# Drosophila melanogaster Tpr2 Tetratricopeptide repeat protein 2

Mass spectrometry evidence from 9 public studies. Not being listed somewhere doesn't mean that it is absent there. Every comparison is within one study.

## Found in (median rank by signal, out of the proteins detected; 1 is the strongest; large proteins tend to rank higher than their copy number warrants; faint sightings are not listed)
- larva	no. 480 of 5000 (1 study)
- prepupa	no. 580 of 6900 (1 study)
- testis	no. 1100 of 5700 (1 study)
- embryo	no. 870 of 1600 (1 study)
- whole body	no. 2400 of 4900 (2 studies, 1900 to 2900)
- S2R+ cells	no. 2600 of 4200 (1 study)
- head	no. 3500 of 5800 (2 studies, 3300 to 3800)

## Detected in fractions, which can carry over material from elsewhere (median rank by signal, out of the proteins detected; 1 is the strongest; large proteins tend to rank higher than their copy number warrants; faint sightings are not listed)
- L2-4 cells, final pellet	no. 710 of 3300 (1 study)
- L2-4 cells, soluble nuclear extract	no. 1100 of 3800 (1 study)

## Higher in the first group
- Virilizer knockdown vs lacZ control knockdown, in Drosophila S2R+ cells: 1.5x (n=4)

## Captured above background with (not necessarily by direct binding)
- detour:GFP pull-down vs GFP alone, in anti-GFP pull-downs from Drosophila S2 cells vs anti-GFP pull-downs from Drosophila S2 cells expressing GFP: quantified only in detour:GFP (n=3)